Liat1, Protein LIAT1 in Mus musculus

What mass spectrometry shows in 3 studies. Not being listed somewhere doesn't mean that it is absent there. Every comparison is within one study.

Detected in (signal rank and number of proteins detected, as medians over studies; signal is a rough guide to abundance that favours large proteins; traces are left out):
- round spermatids [rank 4000 of 6100 (2 studies, 3200 to 4800)]
- testis [rank 5700 of 8400 (1 study)]

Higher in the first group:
- early diplotene vs late pachytene spermatocytes [sorted male germ cells from mouse testis]: 2.1x (n=3)